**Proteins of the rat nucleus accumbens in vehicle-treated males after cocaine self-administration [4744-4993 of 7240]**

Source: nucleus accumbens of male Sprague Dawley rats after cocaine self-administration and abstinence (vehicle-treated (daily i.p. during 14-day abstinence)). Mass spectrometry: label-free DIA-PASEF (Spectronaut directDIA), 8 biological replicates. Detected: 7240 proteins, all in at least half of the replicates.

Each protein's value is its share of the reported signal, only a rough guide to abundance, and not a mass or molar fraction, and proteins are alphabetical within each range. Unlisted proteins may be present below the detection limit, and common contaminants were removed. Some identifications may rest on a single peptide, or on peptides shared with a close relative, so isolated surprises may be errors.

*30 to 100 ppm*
28S ribosomal protein S36, mitochondrial (AC132020.1); Acyl-CoA thioesterase 11 (Acot11); Pituitary adenylate cyclase-activating polypeptide type I receptor (Adcyap1r1); Ankyrin-3 (Ank3); LisH domain-containing protein ARMC9 (Armc9); Probable phospholipid-transporting ATPase IIB (Atp9b); BAG cochaperone 4 (Bag4); Capping protein regulator and myosin 1 linker 1 (Carmil1); CDP-diacylglycerol--inositol 3-phosphatidyltransferase (Cdipt); Claudin domain containing 1 (Cldnd1); L-xylulose reductase (Dcxr); DENN domain-containing protein 5A (Dennd5a); DnaJ heat shock protein family (Hsp40) member B5 (Dnajb5); Diphthine--ammonia ligase (Dph6); Desmoplakin (Dsp); Embigin (Emb); Autotaxin (Enpp2); Zinc finger protein 431 like 14 (ENSRNOG00000063185); Ribosomal RNA-processing protein 43 (Exosc8); FAS-associated death domain protein (Fadd); peptidylprolyl isomerase (Fkbp15); Gasdermin E (Gsdme); HECT and RLD domain containing E3 ubiquitin protein ligase family member 1 (Herc1); phosphatidylinositol-3,4-bisphosphate 4-phosphatase (Inpp4a); IQ motif containing GTPase activating protein 1 (Iqgap1); Integrin beta (Itgb5); Potassium voltage-gated channel subfamily KQT member 3 (Kcnq3); La ribonucleoprotein 4B (Larp4b); Stress-activated protein kinase JNK (Mapk8); Membrane-bound glycerophospholipid O-acyltransferase 2 (Mboat2).
Neprilysin (Mme); Large ribosomal subunit protein uL15m (Mrpl15); Mitochondrial ribosomal protein L20 (Mrpl20); Protein misato homolog 1 (Msto1); Maturin (Mturn); Cytoplasmic protein (Nck2); Neuropilin and tolloid like 1 (Neto1); Nuclear receptor interacting protein 2 (Nrip2); 5'-nucleotidase, cytosolic IA (Nt5c1a); 7-methylguanosine phosphate-specific 5'-nucleotidase (Nt5c3b); Protein disulfide-isomerase A5 (Pdia5); Pyridoxal-dependent decarboxylase domain-containing protein 1 (Pdxdc1); PH domain leucine-rich repeat protein phosphatase 1 (Phlpp1); Phosphoinositide-3-kinase-interacting protein 1 (Pik3ip1); cAMP-dependent protein kinase inhibitor gamma (Pkig); Perilipin 4 (Plin4); Pogo transposable element derived with ZNF domain (Pogz); Peptidyl-prolyl cis-trans isomerase (Ppil4); Serine/threonine-protein phosphatase 2A 55 kDa regulatory subunit B (Ppp2r2d); Pleiotrophin (Ptn); Pumilio RNA-binding family member 2 (Pum2); Queuine tRNA-ribosyltransferase catalytic subunit 1 (Qtrt1); Regulator of G-protein signaling 10 (Rgs10); RAB7A interacting MON1-CCZ1 complex subunit 1 (Rimoc1); Ribosomal protein L22 like 1 (Rpl22l1); Reticulon-4 receptor-like 1 (Rtn4rl1); RUN domain-containing protein 3A (Rundc3a); Strawberry notch homolog 1 (Sbno1); Sec1 family domain containing 2 (Scfd2); Mitochondrial outer membrane protein SLC25A46 (Slc25a46).
Solute carrier family 7 member 1 (Slc7a1); Histone-lysine N-trimethyltransferase SMYD5 (Smyd5); Synaptosomal-associated protein 23 (Snap23); U1 small nuclear ribonucleoprotein C (Snrpc); Small nuclear ribonucleoprotein E (Snrpe); Staufen double-stranded RNA binding protein 1 (Stau1); Stonin-2 (Ston2); Sulfotransferase 1 family member D1 (Sult1d1); Transcription elongation factor A like 3 (Tceal6); Transmembrane 9 superfamily member (Tm9sf3); Transmembrane protein 121B (Tmem121b); Transmembrane protein 68 (Tmem68); Tubulin gamma chain (Tubg2); Thymidine phosphorylase (Tymp); Ubiquitin-associated protein 2 (Ubap2); Uroporphyrinogen decarboxylase (Urod); Zinc finger FYVE-type containing 28 (Zfyve28); Protein ZNF365 (Znf365).

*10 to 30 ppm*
ATP-binding cassette sub-family C member 5 (Abcc5); ATP-binding cassette sub-family F member 3 (Abcf3); ABI family, member 3 (Abi3); Actin, alpha skeletal muscle (Acta1); N-acyl-aromatic-L-amino acid amidohydrolase (carboxylate-forming) (Acy3); Uncharacterized protein C11orf96 homolog (Ag2); Protein argonaute-3 (Ago3); Allograft inflammatory factor 1 (Aif1); Anaphase promoting complex subunit 1 (Anapc1); Amyloid beta precursor protein binding family B member 1 (Apbb1).
Beta-arrestin-2 (Arrb2); Astrotactin 2 (Astn2); V-type proton ATPase 16 kDa proteolipid subunit c (Atp6v0c); BRISC and BRCA1-A complex member 2 (Babam2); BAG family molecular chaperone regulator 1 (Bag1); Dehydrogenase/reductase SDR family member 6 (Bdh2); Bone morphogenetic protein receptor type-1A (Bmpr1a); Cocaine- and amphetamine-regulated transcript protein (Cartpt); Coiled coil domain containing 28B (Ccdc28b); Coiled-coil domain containing 85C (Ccdc85c).
CCM2 scaffold protein (Ccm2); Centrosomal protein of 41 kDa (Cep41); Complement factor B (Cfb); Serine/threonine-protein kinase Chk1 (Chek1); CDGSH iron sulfur domain 3 (Cisd3); Creatine kinase M-type (Ckm); C-X9-C motif containing 4 (Cmc4); COMM domain containing 8 (Commd8); Cleavage and polyadenylation specific factor 3 (Cpsf3); Cellular repressor of E1A-stimulated genes 1 (Creg1).
Cathepsin F (Ctsf); Spliceosome-associated protein CWC27 homolog (Cwc27); DENN domain-containing protein 11 (Dennd11); Diacylglycerol kinase (Dgkd); Protein Dr1 (Dr1); Dynein light chain Tctex-type 1 (Dynlt1); RING-type E3 ubiquitin transferase (Dzip3); Translation initiation factor eIF2B subunit beta (Eif2b2); Extracellular leucine-rich repeat and fibronectin type III domain containing 1 (Elfn1); Endoplasmic reticulum membrane protein complex subunit 7 (Emc7).
Ig lambda-2 chain C region (ENSRNOG00000064589); dihydrolipoyl dehydrogenase (ENSRNOG00000069392); Enhancer of polycomb homolog (Epc1); Exosome complex component RRP45 (Exosc9); Fatty acid desaturase 6 (Fads6); Family with sequence similarity 151, member B (Fam151b); FAM20B, glycosaminoglycan xylosylkinase (Fam20b); Family with sequence similarity 219, member A (Fam219a); FAST kinase domain-containing protein 2, mitochondrial (Fastkd2); F-box and leucine-rich repeat protein 4 (Fbxl4).
Polypeptide N-acetylgalactosaminyltransferase 1 (Galnt1); Galactose-1-phosphate uridylyltransferase (Galt); GTP cyclohydrolase 1 feedback regulatory protein (Gchfr); GDNF family receptor alpha-1 (Gfra1); Glutathione hydrolase 1 proenzyme (Ggt1); GID complex subunit 8 homolog (Gid8); Golgin subfamily A member 2 (Golga2); Golgi phosphoprotein 3 (Golph3); Phosphatidylinositol-glycan-specific phospholipase D (Gpld1); GRAM domain containing 4 (Gramd4).
Glutamate receptor interacting protein 1 (Grip1); Heparan sulfate 2-O-sulfotransferase 1 (Hs2st1); Heat shock 70 kDa protein 14 (Hspa14); Protein HTATIP2 (Htatip2); Huntingtin interacting protein K (Hypk); Intraflagellar transport protein 81 homolog (Ift81); Interferon regulatory factor 2 binding protein 2 (Irf2bp2); Integrin subunit alpha M (Itgam); Janus kinase and microtubule interacting protein 3 (Jakmip3); ubiquitinyl hydrolase 1 (Josd2).
Jupiter microtubule associated homolog 2 (Jpt2); Kazrin (Kazn); Voltage-gated potassium channel KCNC3 (Kcnc3); Kv channel-interacting protein 4 (Kcnip4); Galectin-8 (Lgals8); Leucine rich repeat and Ig domain containing 2 (Lingo2); Leucine rich repeat and sterile alpha motif containing 1 (Lrsam1); Mitogen-activated protein kinase kinase kinase 7 (Map3k7); Mitogen-activated protein kinase kinase kinase kinase (Map4k2); C-Jun-amino-terminal kinase-interacting protein 2 (Mapk8ip2).
E3 ubiquitin-protein ligase MARCHF5 (Marchf5); MICOS complex subunit Mic10 (Micos10); Mitoguardin 2 (Miga2); ER membrane protein complex subunit 5 (Mmgt1); MOB kinase activator 1A (Mob1a); Large ribosomal subunit protein bL17m (Mrpl17); Mitochondrial ribosomal protein L18 (Mrpl18); Mitochondrial ribosomal protein L27 (Mrpl27); Transcription termination factor 2, mitochondrial (Mterf2); Mitochondrial translation release factor 1 (Mtrf1).
N(alpha)-acetyltransferase 38, NatC auxiliary subunit (Naa38); Ngfi-A binding protein 2 (Nab2); Adaptin ear-binding coat-associated protein 2 (Necap2); Protein kinase C-binding protein NELL2 (Nell2); H/ACA ribonucleoprotein complex subunit 2 (Nhp2); Nucleolar protein 9 (Nol9); Sterol-4-alpha-carboxylate 3-dehydrogenase, decarboxylating (Nsdhl); Negative regulator of ubiquitin-like proteins 1 (Nub1); U8 snoRNA-decapping enzyme (Nudt16); Nuclear pore complex protein Nup155 (Nup155).
Opioid growth factor receptor-like protein 1 (Ogfrl1); Oxysterol-binding protein (Osbpl6); ubiquitinyl hydrolase 1 (Otud4); Poly(A) binding protein, nuclear 1 (Pabpn1); Poly [ADP-ribose] polymerase 1 (Parp1); Choline-phosphate cytidylyltransferase B (Pcyt1b); Peroxisomal membrane protein PEX13 (Pex13); Pleckstrin homology-like domain, family B, member 1 (Phldb1); Peptidyl-prolyl cis-trans isomerase (Pin4); 85/88 kDa calcium-independent phospholipase A2 (Pla2g6).
Pleckstrin homology domain containing A6 (Plekha6); Pleiotropic regulator 1 (Plrg1); PNKD metallo-beta-lactamase domain containing (Pnkd); Ribonuclease P protein subunit p20 (Pop7); protein-serine/threonine phosphatase (Ppm1l); Polyglutamine-binding protein 1 (Pqbp1); Queuine tRNA-ribosyltransferase accessory subunit 2 (Qtrt2); Ras-related protein Rab-34 (Rab34); UV excision repair protein RAD23 (Rad23a); Ras GTPase-activating protein 2 (Rasa2).
Ras-specific guanine nucleotide-releasing factor 2 (Rasgrf2); RB1-inducible coiled-coil 1 (Rb1cc1); RNA-binding protein 45 (Rbm45); Retinol dehydrogenase 13 (Rdh13); Regulator of G-protein signaling 20 (Rgs20); mRNA cap guanine-N(7) methyltransferase (Rnmt); Arginyl aminopeptidase like 1 (Rnpepl1); Replication protein A3 (Rpa3); Rhotekin (Rtkn); Stromal cell-derived factor 2-like 1 (Sdf2l1).
Protein SERAC1 (Serac1); Serine protease inhibitor A3N (Serpina3n); Shiftless antiviral inhibitor of ribosomal frameshifting protein homolog (Shfl); Mitochondrial thiamine pyrophosphate carrier (Slc25a19); Solute carrier family 35 member B4 (Slc35b4); Sodium-dependent multivitamin transporter (Slc5a6); Sodium/calcium exchanger 3 (Slc8a3); Telomerase-binding protein EST1A (Smg6); Survival of motor neuron-related-splicing factor 30 (Smndc1); SPARC-like protein 1 (Sparcl1).
Splicing regulatory glutamic acid and lysine rich protein 1 (Srek1); Slingshot protein phosphatase 2 (Ssh2); STAM-binding protein (Stambp); CST complex subunit STN1 (Stn1); SURP and G-patch domain-containing protein 1 (Sugp1); Small ubiquitin-related modifier 1 (Sumo1); TBC1 domain family, member 10a (Tbc1d10a); TBL1X/Y related 1 (Tbl1xr1); TATA box-binding protein-like 1 (Tbpl1); Bax inhibitor 1 (Tmbim6).
Transmembrane protein 178B (Tmem178b); Transmembrane protein 256 (Tmem256); TMEM9 domain family, member B (Tmem9b); Tp53rk binding protein (Tprkb); E3 ubiquitin-protein ligase TRIP12 (Trip12); TSC22 domain family protein 4 (Tsc22d4); Tetratricopeptide repeat protein 39C (Ttc39c); Alpha tocopherol transfer protein like (Ttpal); Tubulin alpha-8 chain (Tuba8); Gamma-tubulin complex component (Tubgcp2).
Ubiquitin conjugating enzyme E2 Q1 (Ube2q1); E3 ubiquitin-protein ligase (Ubr3); 2-hydroxyacylsphingosine 1-beta-galactosyltransferase (Ugt8); Vesicle transport protein USE1 (Use1); Vacuolar protein sorting-associated protein 11 homolog (Vps11); VPS37A subunit of ESCRT-I (Vps37a); von Willebrand factor A domain-containing protein 1 (Vwa1); Actin nucleation-promoting factor WASL (Wasl); WD repeat domain phosphoinositide-interacting protein 3 (Wdr45b); E3 ubiquitin-protein ligase (Wwp2).
YTH domain-containing family protein (Ythdf2); Zinc finger protein 638 (Zfp638).